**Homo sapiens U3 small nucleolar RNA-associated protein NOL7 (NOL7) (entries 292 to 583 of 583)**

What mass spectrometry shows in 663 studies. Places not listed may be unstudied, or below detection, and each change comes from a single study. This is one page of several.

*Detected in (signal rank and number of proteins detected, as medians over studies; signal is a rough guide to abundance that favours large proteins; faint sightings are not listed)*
- MOLT-16 cells  #2300 of 3400 (1 study)
- C3A cells  #2300 of 3400 (1 study)
- induced regulatory T cells  #2300 of 3500 (1 study)
- SKM-1 cells  #3000 of 6000 (1 study)
- PL-21 cells  #3000 of 5700 (1 study)
- colon cancer cells  #3100 of 6100 (1 study)
- HPNE cells  #2800 of 4900 (1 study)
- fibroblasts (Homo sapiens with Murine respirovirus)  #3400 of 7300 (1 study)
- P12-ICHIKAWA cells  #2300 of 3300 (1 study)
- CD4+ CAR-T cells  #2800 of 5100 (1 study)
- T47D cells  #3100 of 5900 (3 studies, 2400 to 3400)
- EOL-1 cells  #3100 of 5900 (1 study)
- glioblastoma cells  #3400 of 7200 (1 study)
- iPSC-derived midbrain progenitor cells  #3300 of 6700 (1 study)
- KM12C cells  #3400 of 6800 (1 study)
- ovarian tumor  #3700 of 8100 (2 studies)
- osteoblasts  #3400 of 7100 (1 study)
- AC16 cells  #3300 of 6500 (2 studies, 2400 to 4200)
- MM6 cells  #3200 of 5900 (1 study)
- iPSC-derived astrocytes (Homo sapiens with JC polyomavirus)  #3600 of 7600 (1 study)
- skin fibroblasts  #3500 of 7300 (2 studies, 3100 to 4000)
- head and neck squamous cell carcinoma tumor  #3900 of 9200 (1 study)
- HFFF2 cells  #3400 of 6700 (1 study)
- NCI-H660 cells  #4000 of 9500 (1 study)
- HPAF-II cells  #2900 of 4900 (1 study)
- OCI-AML3 cells  #2700 of 4300 (3 studies, 1200 to 3300)
- ovarian clear cell carcinoma cells  #3200 of 6100 (1 study)
- cerebral organoids  #3300 of 6500 (4 studies, 2800 to 5200)
- CCRF-CEM cells  #2500 of 3600 (1 study)
- kidney  #2800 of 4500 (1 study)
- intracellular in epithelial cells (Pseudomonas aeruginosa with Homo sapiens)  #2700 of 4200 (1 study)
- mobilized peripheral blood CD34+ cells  #3800 of 8300 (1 study)
- hTERT RPE-1 cells  #3700 of 7800 (2 studies, 3400 to 4000)
- medulloblastoma  #3800 of 8200 (1 study)
- umbilical vein endothelial cells  #3400 of 6500 (1 study)
- LM2 cells  #3600 of 7400 (1 study)
- skin tumor  #3400 of 6500 (1 study)
- medulloblastoma tumor  #3900 of 8300 (1 study)
- endothelial colony forming cells  #3900 of 8300 (1 study)
- memory T cells  #3200 of 5500 (1 study)
- 451Lu cells  #2700 of 4000 (1 study)
- BT-474 cells  #3300 of 5800 (4 studies, 2700 to 3600)
- tumor pericytes  #3200 of 5600 (1 study)
- cancer-associated fibroblasts  #3400 of 6400 (1 study)
- A549 cells (Homo sapiens with Simian adenovirus Y25 with Severe acute respiratory syndrome coronavirus 2)  #3400 of 6400 (1 study)
- NCI-H1568 cells  #3700 of 7200 (1 study)
- hepatic stellate cells  #3500 of 6400 (1 study)
- lung tumor  #3600 of 6800 (2 studies, 3200 to 3900)
- peripheral blood leukemia cells  #3300 of 5600 (3 studies, 2800 to 3300)
- pericytes (Homo sapiens with Severe acute respiratory syndrome coronavirus 2)  #3600 of 6500 (1 study)
- SET-2 cells  #3400 of 5900 (1 study)
- jejunal enteroids  #3600 of 6700 (1 study)
- foreskin fibroblasts  #3800 of 7200 (1 study)
- ovarian carcinoma  #2900 of 4400 (1 study)
- RPE1 cells  #3200 of 5100 (2 studies, 2900 to 3500)
- iPSC-derived cardiac cells  #3700 of 6800 (1 study)
- microglia  #3800 of 7200 (1 study)
- ME-1 cells  #3400 of 5800 (1 study)
- HFF-1 cells (Homo sapiens with Human betaherpesvirus 5)  #3200 of 5100 (1 study)
- dermal fibroblasts  #3600 of 6400 (3 studies, 2400 to 4800)
- leukemic stem/progenitor cells  #4000 of 7800 (1 study)
- HFFF-TERT fibroblasts (Homo sapiens with human cytomegalovirus)  #3900 of 7300 (1 study)
- ML-2 cells  #3400 of 5800 (1 study)
- EA.hy926 cells  #4000 of 7900 (2 studies, 3000 to 5000)
- Mono-Mac-6 cells  #3500 of 6000 (1 study)
- metastatic pancreatic ductal adenocarcinoma tumor  #3800 of 7000 (1 study)
- articular chondrocytes  #3900 of 7200 (1 study)
- pericytes (Homo sapiens with Human immunodeficiency virus 1 with Severe acute respiratory syndrome coronavirus 2)  #3700 of 6500 (1 study)
- BT-549 cells  #3900 of 7200 (2 studies, 3800 to 4100)
- Hep3B2.1-7 cells  #3800 of 6600 (1 study)
- bone marrow plasma cells  #3600 of 5900 (1 study)
- HBEC3-KT cells  #3200 of 4600 (1 study)
- melanoma  #4000 of 7400 (2 studies, 3100 to 4900)
- LGG275 astrocytoma cells  #3400 of 5300 (1 study)
- induced neurons  #4100 of 7600 (3 studies, 3800 to 5000)
- DKFZ-BT40 cells  #3500 of 5600 (1 study)
- GAMG cells  #4000 of 7000 (2 studies, 3400 to 4500)
- Ewing sarcoma cells  #4100 of 7300 (1 study)
- A-498 cells  #4100 of 7400 (1 study)
- exocrine pancreas  #3900 of 6700 (1 study)
- tumor  #3800 of 6200 (1 study)
- OECM-1 cells  #3900 of 6700 (1 study)
- BJ-5ta cells  #3800 of 6400 (1 study)
- breast tumor  #3600 of 5700 (2 studies, 3000 to 4200)
- cholangiocytes  #4200 of 7500 (1 study)
- K029A cells  #3900 of 6600 (1 study)
- HFFF-TERT fibroblasts (Homo sapiens with Human betaherpesvirus 5)  #4300 of 7800 (1 study)
- LM3 cells  #3600 of 5300 (1 study)
- pericytes  #4000 of 6500 (1 study)
- A673 cells  #4000 of 6300 (1 study)
- adrenal gland  #4000 of 6300 (1 study)
- KM12L4a cells  #3800 of 5600 (1 study)
- iPSC-derived neural cells  #4600 of 8300 (1 study)
- lentoid bodies  #4700 of 8700 (1 study)
- pancreatic tumor  #4600 of 8200 (2 studies, 4400 to 4800)
- TT cells  #4600 of 8100 (1 study)
- jejunal mucosa  #4100 of 6400 (1 study)
- enteroids  #4100 of 6300 (1 study)
- GSC456 glioblastoma stem cells  #4300 of 7000 (1 study)
- iPSC-derived astrocytes  #4300 of 6900 (2 studies, 3900 to 4800)
- LS1034 cells  #4600 of 7900 (1 study)
- colon goblet cells  #4400 of 6800 (1 study)
- lung  #5300 of 9800 (2 studies, 4800 to 5800)
- iPSC-derived neurons  #4800 of 8100 (3 studies, 3400 to 5500)
- urothelial cells (Homo sapiens with BK polyomavirus)  #4700 of 7500 (1 study)
- urothelial cells  #4700 of 7500 (1 study)
- iPSC-derived dopaminergic neurons  #5200 of 8800 (1 study)
- pancreatic islets  #4600 of 6900 (1 study)
- patient-derived tumoroids  #4500 of 6600 (1 study)
- KBM-7 cells  #4900 of 7500 (1 study)
- IMR-90 cells  #4900 of 7500 (1 study)
- Flp-In T-REx 293 cells  #5100 of 8300 (1 study)
- liver metastasis  #4800 of 7000 (1 study)
- COR-L24 cells  #5300 of 8500 (1 study)
- skin organoid epidermis  #4800 of 7100 (1 study)
- retinal pigment epithelium  #4900 of 7100 (1 study)
- THP-1 macrophages (Homo sapiens with Vaccinia virus)  #5000 of 7200 (1 study)
- renal proximal tubular epithelial cells  #5200 of 7500 (1 study)
- renal proximal tubular epithelial cells (Homo sapiens with BK polyomavirus)  #5200 of 7500 (1 study)

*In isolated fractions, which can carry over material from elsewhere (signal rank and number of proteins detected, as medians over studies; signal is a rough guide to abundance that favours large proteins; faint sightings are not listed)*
- HCT116 cells, nucleoli  #75 of 970 (1 study)
- T24 cells, extracellular matrix  #170 of 880 (1 study)
- coronary artery endothelial cells, nucleus  #300 of 1200 (1 study)
- MDA-MB-231 cells, nucleus  #660 of 4600 (1 study)
- HEK293 cells, chromatin  #660 of 4500 (1 study)
- H1299 cells, nuclear inclusions  #570 of 3300 (1 study)
- U2OS cells, chromatin  #680 of 4400 (2 studies, 480 to 890)
- HEK293 cells, Sarkosyl-soluble fraction  #660 of 3300 (1 study)
- NCI-H358 tumoroids, extracellular matrix extract  #600 of 2500 (1 study)
- HCT116 cells, nucleus  #630 of 2700 (1 study)
- foreskin fibroblasts, nucleus  #840 of 4500 (1 study)
- iPSC-derived cardiac fibroblast matrix, decellularized extracellular matrix  #1000 of 5700 (1 study)
- U2OS cells, nucleus  #740 of 3100 (1 study)
- SU-DHL-5 cells, chromatin  #790 of 3400 (1 study)
- HEK293 cells, nucleoplasm  #910 of 3400 (1 study)
- HEK293F cells, nucleus  #1200 of 5100 (1 study)
- BEAS-2B cells, nucleus  #980 of 3600 (1 study)
- RPE1 cells, chromatin  #1200 of 4600 (1 study)
- Huh7 cells, nucleus  #1300 of 4200 (1 study)
- IMR-90 cells, insoluble fraction  #1600 of 7300 (1 study)
- naive pluripotent stem cells, chromatin  #1600 of 5600 (1 study)
- fibroblasts, nucleus  #2000 of 6600 (1 study)

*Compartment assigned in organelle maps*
- nucleus  U2OS cells, NCI-H1568 cells, NCI-H1975 cells, NCI-H2009 cells, NCI-H727 cells, Flp-In 293 cells, iNeurons, CFBE41o- cells
- nucleus, including nucleolus  HCC827 cells, MCF7 cells, NCI-H322 cells, U251 cells

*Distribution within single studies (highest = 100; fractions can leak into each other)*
- PLB-985 cells 100, HEL92.1.7 cells 79, SIG-M5 cells 77, SD-1 cells 74, down to THP-1 cells 30
- G-361 cells 100, A375 cells 80, SH-4 cells 77, SK-MEL-1 cells 76, down to RPMI-7951 cells 49
- KYSE-270 cells 100, SU.86.86 cells 77, TT cells 18, COR-L24 cells 14
- induced pluripotent stem cells 100, iPSC-derived endothelial cells 29, HUVEC 28
- HCT116 cells 100, U2OS cells 80, HEK293T cells 79, RPE1 cells 55
- HepG2 cells 100, HLE cells 83, HLF cells 75, PH5CH hepatocytes 69, down to SNU-387 cells 40
- Panc 10.05 cells 100, MIA PaCa-2 cells 88, AsPC-1 cells 68, HPAC cells 65, down to SW1990 cells 49
- HepG2 cells 100, HLE cells 83, HLF cells 74, PH5CH cells 69, down to SNU-387 cells 40
- fractions of neural stem cells: nucleus 100, whole 24, cytosol 21
- K562 cells 100, NOMO-1 cells 59, MOLM-16 cells 32

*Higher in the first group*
- NS1 G184R vs NS1 G184 virus (F103/M106 background), in human A549 cells: 1.5× (n=6)
- NS1 G184R vs NS1 G184 virus (dsRNA-binding mutant, F103/M106 background), in human A549 cells: 1.7× (n=6)
- EBV infection (2 days) vs uninfected, in primary B cells isolated from human peripheral blood and cultured: 1.5× (n=3)
- invasive carcinoma vs FOXJ1-negative epithelium, in laser-microdissected epithelial cells from human fallopian tube lesions and high-grade serous carcinoma: 1.6× (n=6)
- MG132 vs untreated, in wild type, in cytosolic fraction of human HEK293 cells: 1.5× (n=3)
- MG132 (from 2 h after infection) vs no MG132, in vaccinia virus infection at 12 h, in human HFFF-TERT fibroblasts: 1.5× (n=3)
- 50 µM mitragynine (24 h) vs DMSO vehicle, in human HT-29 colorectal adenocarcinoma cells: 1.9× (n=5)
- MERS-CoV infection (24 h) vs mock, in human Huh7 hepatoma cells: 1.6× (n=3)
- iPSC 201B7 vs parental dermal fibroblasts, in human induced pluripotent stem cells 201B7 vs human dermal fibroblasts HDF1388 in culture: 2× (n=3)
- passage 0 vs day 17 of differentiation, in human induced pluripotent stem cells differentiated into keratinocytes in culture: 1.6× (n=5)
- MYLIP knockdown vs non-targeting control, in lysosomes isolated by Lyso-IP from human K562 CRISPRi cells (total lysosomal extract): 1.3× (n=3)
- stimulation (anti-CD3/CD28, IL-12, IL-18, 18 h) vs IL-2 only, in IL-2 expanded human MAIT cells isolated from blood and cultured: 1.5× (n=4)
- ALKAL2 with lorlatinib vs ALKAL2 alone, 24 h, in human NB1 neuroblastoma cells: 1.4× (n=2)
- 12 h after enzymatic dissociation vs undissociated monolayer, in human induced pluripotent stem cell-derived retinal pigment epithelium monolayers: 1.6× (n=3)
- 48 h after enzymatic dissociation vs undissociated monolayer, in human induced pluripotent stem cell-derived retinal pigment epithelium monolayers: 1.8× (n=3)
- 10 µM TBBPA vs DMSO (8 days), in in vitro differentiated human SGBS adipocytes: 1.9× (n=4)
- 10 µM TBBPS vs DMSO (8 days), in in vitro differentiated human SGBS adipocytes: 1.7× (n=4)
- 10 µM TCBPA vs DMSO (8 days), in in vitro differentiated human SGBS adipocytes: 1.9× (n=4)
- H2O2 (20 min) vs untreated, in chromatin fraction of human U2OS cells: 1.9× (n=4)
- H2O2 (60 min) vs untreated, in chromatin fraction of human U2OS cells: 2.1× (n=4)
- TBXT-inhibiting DARPin D4 vs control DARPin E3_5, both with non-targeting sgRNA, in human UM-Chor1 chordoma cells expressing Cas9: 1.8× (n=3)

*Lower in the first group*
- PeS-9 (4 µM, 48 h) vs DMSO vehicle, in human 22Rv1 prostate cancer cells: 1.7× (n=3)
- 22Rv1 prostate cancer cells vs benign RWPE-1 cells, both in MEM, in human 22Rv1 prostate cancer cells vs human RWPE-1 benign prostate epithelial cells: 1.5× (n=3)
- PR8 wild-type influenza A virus infection vs mock, in human A549 cells: 1.6× (n=6)
- PR8 virus with NS1 F103/M106 infection vs mock, in human A549 cells: 1.7× (n=6)
- osteogenic induction for 14 days vs growth medium (day 0), mock control cells, in human ASC/TERT1 adipose-derived mesenchymal stem cells carrying an empty vector: 2× (n=3)
- osteogenic induction for 14 days vs growth medium (day 0), control shRNA cells, in human ASC/TERT1 adipose-derived mesenchymal stem cells carrying a control shRNA vector: 1.5× (n=3)
- BT-549 triple-negative breast cancer cells vs non-tumorigenic MCF-10A cells, in human BT-549 breast cancer cells vs human MCF-10A breast epithelial cells: 4× (n=9)
- day 25 vs day 0 of differentiation, in human cerebral organoids derived from stem cells: 1.4× (n=4)
- day 43 vs day 0 of differentiation, in human cerebral organoids derived from stem cells: 1.7× (n=4)
- day 70 vs day 0 of differentiation, in human cerebral organoids derived from stem cells: 2× (n=4)
- day 120 vs day 0 of differentiation, in human cerebral organoids derived from stem cells: 1.9× (n=4)
- cortical organoids (IDMA medium) vs undifferentiated iPSCs, in 10-week cortical organoids differentiated from human induced pluripotent stem cells vs human induced pluripotent stem cells (UCLiOO017-A-1 line): 10× (n=3)
- 14 days of differentiation (PBS) vs undifferentiated, in human neural stem cells differentiated in culture for 14 days vs human neural stem cells in culture: 1.7× (n=3)
- embryoid body differentiation vs undifferentiated stem cells, in embryoid bodies differentiated from human H9 embryonic stem cells vs human H9 embryonic stem cells: 1.4× (n=3)
- 5 µM FRB44 vs untreated, in patient-derived GNS166 glioma stem cells cultured as adherent neural stem cell cultures: 1.9× (n=4)
- chronic heat stress 39 °C for 4 days vs 37 °C, Hsp90α knockout, in human HEK293T cells: 2.1× (n=3)
- chronic heat stress 39 °C for 4 days vs 37 °C, Hsp90β knockout, in human HEK293T cells: 1.5× (n=3)
- 14 days on 2D polystyrene vs day 0, in CD34-positive hematopoietic stem cells from mobilized peripheral blood of healthy donors, expanded in vitro: 2× (n=4)
- 14 days on 3D PDMS scaffolds vs day 0, in CD34-positive hematopoietic stem cells from mobilized peripheral blood of healthy donors, expanded in vitro: 2.3× (n=4)
- day 11 vs day 7 of culture, in human hematopoietic stem cells cultured ex vivo: 2.1× (n=4)
- miR-940 overexpression vs control pre-miR transfection, in human HT-1080 fibrosarcoma cells: 1.6× (n=4)
- SARS-CoV infection (24 h) vs mock, in human Huh7 hepatoma cells: 1.4× (n=3)
- SARS-CoV infection (48 h) vs mock, in human Huh7 hepatoma cells: 1.5× (n=3)
- day 7 vs day 0 of differentiation, in human imBMEP-A immortalized bone marrow erythroid progenitor cells: 2.1× (n=8)
- induced hepatocytes vs iPSCs, both control, in induced hepatocytes differentiated from human iPSCs in culture vs human induced pluripotent stem cells: 2.2× (n=5)
- Ngn2-induced neurons (18 days) vs hiPSCs, in human hiPSC-derived Ngn2-induced neurons vs human hiPSCs: 1.8× (n=2)
- day 2 vs day 0 of neuronal differentiation, in H9 human embryonic stem cells differentiating into induced neurons by NGN2 induction: 1.5× (n=2)
- day 4 vs day 0 of neuronal differentiation, in H9 human embryonic stem cells differentiating into induced neurons by NGN2 induction: 2.2× (n=2)
- day 6 vs day 0 of neuronal differentiation, in H9 human embryonic stem cells differentiating into induced neurons by NGN2 induction: 2.5× (n=2)
- day 8 vs day 0 of neuronal differentiation, in H9 human embryonic stem cells differentiating into induced neurons by NGN2 induction: 3.1× (n=2); this study has 2 more such comparisons
- day 7 of neuronal induction vs undifferentiated iPSCs, in human iPSC-derived cells carrying doxycycline-inducible NGN2, cultured feeder-free: 3.3× (n=3)
- day 14 of neuronal induction vs undifferentiated iPSCs, in human iPSC-derived cells carrying doxycycline-inducible NGN2, cultured feeder-free: 3.3× (n=3)
- iPSC-derived endothelial cells (day 21) vs undifferentiated iPSCs, in human iPSC-derived endothelial cells vs human induced pluripotent stem cells: 3.2× (n=3)
- day 17 of differentiation vs day 0, in human induced pluripotent stem cells differentiated into keratinocytes in culture: 3× (n=5)
- day 3 of neuronal differentiation vs undifferentiated iPSCs, in human KOLF2.1J iPSCs differentiated into neurons in culture: 2.3× (n=5)
- day 7 of neuronal differentiation vs undifferentiated iPSCs, in human KOLF2.1J iPSCs differentiated into neurons in culture: 2.3× (n=5)
- day 10 of neuronal differentiation vs undifferentiated iPSCs, in human KOLF2.1J iPSCs differentiated into neurons in culture: 3.1× (n=5)
- day 14 of neuronal differentiation vs undifferentiated iPSCs, in human KOLF2.1J iPSCs differentiated into neurons in culture: 5.3× (n=5)
- day 21 of neuronal differentiation vs undifferentiated iPSCs, in human KOLF2.1J iPSCs differentiated into neurons in culture: 12× (n=5)
- HSV-1 (MOI 0.1, 5 days) vs mock infection, in human iPSC-derived (KOLF2.1J) neurons differentiated for 21 days: quantified only in mock 5 d (n=3)
- HSV-1 (MOI 1, 5 days) vs mock infection, in human iPSC-derived (KOLF2.1J) neurons differentiated for 21 days: quantified only in mock 5 d (n=3)
- day 13 of differentiation vs day 0 iPSCs, in human Ff-I01 iPSCs differentiated into hepatocyte-like cells in 2D culture: 1.6× (n=3)
- day 17 of differentiation vs day 0 iPSCs, in human Ff-I01 iPSCs differentiated into hepatocyte-like cells in 2D culture: 2× (n=2)
- day 21 of differentiation vs day 0 iPSCs, in human Ff-I01 iPSCs differentiated into hepatocyte-like cells in 2D culture: 2.7× (n=3)
- ATP6V1E1 knockdown vs non-targeting control, in lysosomes isolated by Lyso-IP from human K562 CRISPRi cells (total lysosomal extract): 2.2× (n=3)
- imatinib-resistant ImR vs parental K562, both drug-free, in human K562 chronic myeloid leukemia cells and their imatinib-resistant derivative ImR: 1.4× (n=4)
- imatinib vs untreated in K562, in human K562 chronic myeloid leukemia cells and their imatinib-resistant derivative ImR: 1.6× (n=4)
- 10 nM R1881 vs ethanol vehicle, in human LNCaP cells grown in charcoal-stripped serum medium: 1.7× (n=3)
- day 15 of differentiation vs day 0, wild type, in human LUHMES cells differentiated towards neurons in culture: 2.6× (n=3)
- TGF-β1 (10 days) vs untreated, in human MCF10A cells: 1.5× (n=2)
- NEDD4 siRNA knockdown vs control siRNA, in human MDA-MB-231 breast cancer cells: 1.3× (n=3)
- palbociclib (7 days) vs DMSO, in serum-containing medium, in human MDA-MB-231 breast cancer cells: 2.7× (n=2)
- palbociclib (7 days) vs DMSO, serum-free medium for the last 24 h, in human MDA-MB-231 breast cancer cells: 2.2× (n=3)
- BMH-21 (18 h) vs untreated, in human MDA-MB-231 breast cancer cells: 2× (n=5)
- day 21 neural stem cells vs day 0 iPSCs, in 3D neural stem cell spheroids derived from human SBAD2 iPSCs by neural induction vs human SBAD2 induced pluripotent stem cells: quantified only in hiPSC D0 (n=5)
- wheldone (1 µM, 24 h) vs DMSO, in human OV81.2 ovarian cancer cells: 1.5× (n=3)
- 500 nM brequinar (24 h) vs DMSO, in human PaTu-8902 pancreatic cancer cells: 1.6× (n=3)
- 5 uM brequinar (24 h) vs DMSO, in human PaTu-8902 pancreatic cancer cells: 2.4× (n=3)
- 500 nM brequinar (7 days) vs DMSO, in human PaTu-8902 pancreatic cancer cells: 2.4× (n=3)
- 5 uM brequinar (7 days) vs DMSO, in human PaTu-8902 pancreatic cancer cells: 2.8× (n=3)
- 5 uM brequinar (24 h) vs DMSO, in human PaTu-8988T pancreatic cancer cells: 1.9× (n=3)
- PC3 prostate cancer cells vs benign RWPE-1 cells, both in MEM, in human PC3 prostate cancer cells vs human RWPE-1 benign prostate epithelial cells: 1.9× (n=3)
- day 3 vs day 0 of neuronal induction, 2D culture, in human ReNcell neural stem cells differentiated into neurons: 1.8× (n=2)
- day 8 vs day 0 of neuronal induction, 2D culture, in human ReNcell neural stem cells differentiated into neurons: 2.4× (n=2)
- day 18 vs day 0 of neuronal induction, 2D culture, in human ReNcell neural stem cells differentiated into neurons: 2.9× (n=2)
- day 3 vs day 0 of neuronal induction, 3D culture, in human ReNcell neural stem cells differentiated into neurons: 1.9× (n=2); this study has 2 more such comparisons
- palbociclib 6 days vs 2 days, in human RPE1 cells arrested in G1 with palbociclib: 1.4× (n=3)
- palbociclib alone (enlarged) vs palbociclib plus Torin1 for 6 days, in human RPE1 cells arrested in G1 with palbociclib: 1.4× (n=3)
- FT671 vs DMSO, undifferentiated, in human SH-SY5Y neuroblastoma cells: 1.8× (n=3)
- retinoic acid in 10% FBS for 6 days vs undifferentiated, in human SH-SY5Y neuroblastoma cells: 2.8× (n=3)
- retinoic acid then retinoic acid plus TPA in 10% FBS for 6 days vs undifferentiated, in human SH-SY5Y neuroblastoma cells: 2.2× (n=3)
- retinoic acid in 3% FBS for 6 days vs undifferentiated, in human SH-SY5Y neuroblastoma cells: 5.3× (n=3)
- retinoic acid then retinoic acid plus TPA in 3% FBS for 6 days vs undifferentiated, in human SH-SY5Y neuroblastoma cells: 3.5× (n=3)
- 8 days vs 0 min of differentiation, in human pluripotent stem cells differentiating into cerebral organoids: 1.4× (n=4)
- oxaliplatin vs untreated, both with OGT knockdown, in human SW620 colorectal cancer cells: quantified only in siOGT (n=3)
- Semliki Forest virus infection vs mock, in human THP-1 cells: 1.7× (n=4)
- PMA-differentiated M0 macrophages vs undifferentiated THP-1 monocytes, in PMA-differentiated human THP-1 macrophages vs human THP-1 cells: 2× (n=3)
- prostratin vs untreated, in human U1 promonocytic cells latently infected with HIV-1: 1.3× (n=3)
- DON vs untreated, in human U1 promonocytic cells latently infected with HIV-1: 2.3× (n=3)
- DON plus prostratin vs untreated, in human U1 promonocytic cells latently infected with HIV-1: 2.2× (n=3)
- temozolomide for 3 days vs untreated, in human U251 glioblastoma cells under continuous temozolomide treatment: 1.5× (n=5)
- DON vs untreated, in human U937 promonocytic cells: 2.2× (n=3)
- DON plus prostratin vs untreated, in human U937 promonocytic cells: 2.5× (n=3)
- aging vs control, in human WI-38 fibroblast cells: 2.2×

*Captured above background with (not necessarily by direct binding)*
- GFP-ELOF1 pull-down vs GFP alone, after UV, in GFP pull-downs from chromatin-enriched fractions of human cells: quantified only in ELOF1 UV (n=4)
- mutant GFP-ELOF1 pull-down vs GFP alone, untreated, in GFP pull-downs from chromatin-enriched fractions of human cells: quantified only in ELOF1 mutant (n=4)
- mutant GFP-ELOF1 pull-down vs GFP alone, after UV, in GFP pull-downs from chromatin-enriched fractions of human cells: quantified only in ELOF1 mutant UV (n=4)
- PHB2-BirA*-Flag pull-down vs BirA*-Flag alone, in streptavidin pull-downs from human cultured cells expressing BirA*-Flag fusions: 5.2× (n=3)
- ADAR1 p110 wild-type bait vs GFP control bait, no interferon, in tagged-bait pull-downs from human Flp-In T-REx 293 cells: quantified only in p110 WT untreated (n=3)
- ADAR1 p150 wild-type bait vs GFP control bait, no interferon, in tagged-bait pull-downs from human Flp-In T-REx 293 cells: quantified only in p150 WT untreated (n=2)
- ADAR1 p110 wild-type bait vs GFP control bait, interferon treated, in tagged-bait pull-downs from human Flp-In T-REx 293 cells: quantified only in p110 WT IFN (n=3)
- ADAR1 p150 wild-type bait vs GFP control bait, interferon treated, in tagged-bait pull-downs from human Flp-In T-REx 293 cells: quantified only in p150 WT IFN (n=3)
- UTP4-GFP pull-down vs control, in anti-GFP pull-downs from human HCT116 cells: 6.9× (n=3)
- PES1-GFP pull-down vs untagged control, in anti-GFP pull-downs from human HCT116 cells: 2.4× (n=5)
- RPN11-biotin pull-down vs untagged wild-type control, not crosslinked, in streptavidin pull-downs from human HCT116 cells: quantified only in RPN11 bait (n=2)
- BmTyr with Cu labeling vs untransfected, in human HEK293T cells, nucleus proximity-labeling samples: quantified only in BmTyr Cu (n=3)
- EMC1-myc (Bpa variants) pull-down vs empty vector control, in anti-myc pull-downs from human HEK293T cells: 5× (n=4)
- Flag-YTHDC1 pull-down vs empty vector pull-down, in anti-FLAG pull-downs from human HEK293T cells: 3.5× (n=3)
- MBD3-3xFLAG pull-down vs untagged control pull-down, in anti-FLAG pull-downs from nuclear extract of human induced pluripotent stem cells: quantified only in MBD3-FLAG (n=3)
- NDP52 IP vs control IP, both irradiated, in human Group 3 medulloblastoma cells: 2.2× (n=3)
- Flag-Tet2CD pull-down vs empty vector pull-down, in anti-FLAG pull-downs from human SW620 colon cancer cells: quantified only in SW620 Tet2CD (n=3, technical repeats)
- MXP probe pull-down vs DMSO beads, in pull-downs from lysates of BRCA1-corrected human UWB1.289 ovarian cancer cells: quantified only in Corrected MXP (n=2)
- MXP probe pull-down vs negative-control probe MXP-NC, in pull-downs from lysates of BRCA1-corrected human UWB1.289 ovarian cancer cells: quantified only in Corrected MXP (n=2)

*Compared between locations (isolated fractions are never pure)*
- CAF secretome vs colorectal cancer cell secretome, in Homo sapiens culture medium: 1.3× lower (n=9)
- nucleus vs cytosol, resting cells, in Homo sapiens CD4+ T cells: 4.9× higher (n=3)
- nucleus vs cytoplasm in mock-infected cells, in Homo sapiens cultured cells: 73× higher (n=4)
- fibroblasts vs iPSCs, in Homo sapiens: 1.5× lower (n=3)
- nuclear vs cytoplasmic fraction, mock-infected, in Homo sapiens foreskin fibroblasts: quantified only in Nucleus mock (n=3)
- HCT116 vs HCT15 cells, both with BSA vehicle, in Homo sapiens: 1.7× higher (n=6)
- nuclear fraction vs cytoplasmic fraction, in Homo sapiens HEK293F cells: 8.9× higher (n=4)
- HUVECs vs iPSCs, in Homo sapiens: 3.1× lower (n=3)
- KURAMOCHI vs CAOV3 cells, in Homo sapiens: 1.5× lower (n=6)
- CD44-negative GLAST-negative oligodendrocyte-like cells vs CD44-positive GLAST-positive astrocyte-like cells, in sorted cells of the IDH1-mutant astrocytoma-derived line LGG275 after growth factor withdrawal: 1.6× higher (n=3)
- nucleus vs whole cell input, in human neural stem cells: 4.1× higher (n=4)
- nucleus vs cytosol, in human neural stem cells: 4.7× higher (n=4)
- RKO cells vs iPSCs, in Homo sapiens: 1.3× lower (n=3)
- SCC-25 cells vs HSC-6 cells, in Homo sapiens: 2× lower (n=3)

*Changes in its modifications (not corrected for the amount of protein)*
- K151 acetylation (Q9UMY1): HDAC3 knockout with catalytically inactive HDAC3 vs wild type, in human HAP1 cells: 1.4× higher (n=3)